# nduf-5 (NADH dehydrogenase [ubiquinone] iron-sulfur protein 5) in Caenorhabditis elegans

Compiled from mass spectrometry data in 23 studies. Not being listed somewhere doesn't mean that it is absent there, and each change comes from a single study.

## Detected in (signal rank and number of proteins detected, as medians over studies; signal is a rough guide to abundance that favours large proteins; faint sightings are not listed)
• young adult: #640 of 5200 (2 studies, 400 to 880)
• whole body: #660 of 5100 (5 studies, 470 to 1200)
• whole organism: #760 of 3800 (7 studies, 430 to 2100)
• L4 larva: #510 of 1700 (1 study)
• adult worm: #570 of 2100 (1 study)
• dauer larva: #850 of 3100 (1 study)
• larva: #910 of 3300 (1 study)
• whole animal: #1500 of 4700 (4 studies, 640 to 2500)
• intestine: #1000 of 2100 (1 study)
• gonad: #1200 of 2500 (1 study)

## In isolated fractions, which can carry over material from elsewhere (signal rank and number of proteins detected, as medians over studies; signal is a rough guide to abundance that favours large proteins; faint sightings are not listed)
• whole animal, polysomes: #250 of 2900 (1 study)
• whole animal, insoluble fraction: #890 of 3900 (1 study)

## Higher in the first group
• daf-2(e1370) vs wild type, both at day 15 of adulthood — whole adult C. elegans worms — 2× (n=4)

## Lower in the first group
• added Sip1 vs no added chaperone — insoluble fraction of lysate from non-synchronized hsp-17 deletion Caenorhabditis elegans heated at 37 °C — 4.1× (n=4)
• day 15 vs day 1 of adulthood, wild type — whole adult C. elegans worms — 2.2× (n=4)

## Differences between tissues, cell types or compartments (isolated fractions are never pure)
• gonad vs intestine, tissue pooled from five worms — Caenorhabditis elegans — 6.9× lower (n=4)